CEPT1 Choline/ethanolaminephosphotransferase 1 in Gallus gallus

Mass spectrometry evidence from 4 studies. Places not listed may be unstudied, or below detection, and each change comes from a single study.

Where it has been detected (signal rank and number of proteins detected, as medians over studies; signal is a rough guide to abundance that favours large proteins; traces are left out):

liver; #550 of 5300 (1 study)
midbrain; #1200 of 5800 (1 study)
chondrogenic micromass culture; #1800 of 5900 (1 study)
brain; #2300 of 6300 (1 study)